Title: Cpb1 Carboxypeptidase B, Mus musculus [B2RS76]

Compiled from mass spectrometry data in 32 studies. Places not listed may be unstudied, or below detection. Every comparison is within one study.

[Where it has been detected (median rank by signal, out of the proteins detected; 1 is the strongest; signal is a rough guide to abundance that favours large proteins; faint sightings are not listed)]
* pancreas | no. 20 of 1800 (4 studies, 7 to 66)
* feces (microbial community with Mus musculus) | no. 55 of 500 (4 studies, 21 to 120)
* pancreatic islets | no. 420 of 5700 (4 studies, 80 to 1300)
* feces (Mus musculus with microbial community) | no. 75 of 170 (1 study)
* feces | no. 70 of 140 (1 study)
* intestine | no. 690 of 6000 (4 studies, 78 to 740)
* intestinal juice | no. 210 of 360 (1 study)
* jejunum | no. 880 of 5500 (2 studies, 220 to 1500)
* stomach | no. 1100 of 8000 (2 studies, 370 to 1900)
* pancreatic epithelial cells | no. 1100 of 5400 (1 study)
* spleen | no. 2500 of 6100 (3 studies, 1200 to 3300)
* primary myoblasts | no. 2700 of 6000 (1 study)
* kidney | no. 4600 of 6800 (1 study)

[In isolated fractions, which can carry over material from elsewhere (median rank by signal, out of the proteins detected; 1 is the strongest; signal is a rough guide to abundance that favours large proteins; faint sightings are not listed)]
* pancreas, soluble fraction | no. 28 of 4000 (1 study)
* pancreas, peptide fraction (molecular weight cut-off filtrate) | no. 99 of 510 (1 study)
* small intestine, extracellular vesicles | no. 230 of 900 (1 study)
* cultured cancer cell lines, extracellular vesicles | no. 320 of 1400 (1 study)
* brain endothelial cells, culture medium | no. 480 of 2000 (1 study)

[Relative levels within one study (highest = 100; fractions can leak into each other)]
* liver 100, kidney 12, brain 11

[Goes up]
* 5 days after Trypanosoma brucei brucei infection vs before infection, in haptoglobin-knockout mice, in blood plasma of haptoglobin-knockout mice: quantified only in Hp-/-, infected (n=4)
* 12 days after Trypanosoma brucei brucei infection vs before infection, in control Black mice, in blood plasma of C57BL/6 (Black) mice: 6.5× (n=3)
* 12 days after Trypanosoma brucei brucei infection vs before infection, in haptoglobin-knockout mice, in blood plasma of haptoglobin-knockout mice: quantified only in Hp-/-, infected (n=3)
* high-fat diet vs control diet, in faeces of mice: 3.8× (n=9)
* high-fat diet vs low-fat diet, in pancreas of C57BL/6J mice: 1.9× (n=12)

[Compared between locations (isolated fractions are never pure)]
* kidney vs liver, ZT10, in Mus musculus nuclear extract: quantified only in Liver ZT10 (n=3)
* liver vs brain, in Mus musculus: 9.3× higher (n=2)
* lung vs liver, ZT10, in Mus musculus nuclear extract: quantified only in Liver ZT10 (n=3)